== SAUSA300_1495 Uncharacterized protein in Staphylococcus aureus ==

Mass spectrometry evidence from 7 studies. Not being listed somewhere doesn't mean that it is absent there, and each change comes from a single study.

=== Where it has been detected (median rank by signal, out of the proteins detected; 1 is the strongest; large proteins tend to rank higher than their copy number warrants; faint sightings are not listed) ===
* cultured cells	no. 350 of 1400 (7 studies, 200 to 650)

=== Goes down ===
* 16 h vs 3 h of growth, in cells of Staphylococcus aureus USA300 LAC grown in TSB: 1.8x (n=4)
* 6 h vs 3 h of growth, in secreted proteins from Staphylococcus aureus USA300 LAC cultures grown in TSB: 1.9x (n=4)
* growth on bovine serum vs growth on BHI, in Staphylococcus aureus JE2 (MRSA) cultures grown on agar: 2.4x (n=5)
* growth in milk vs growth on BHI, in Staphylococcus aureus JE2 (MRSA) cultures grown on agar: 1.9x (n=5)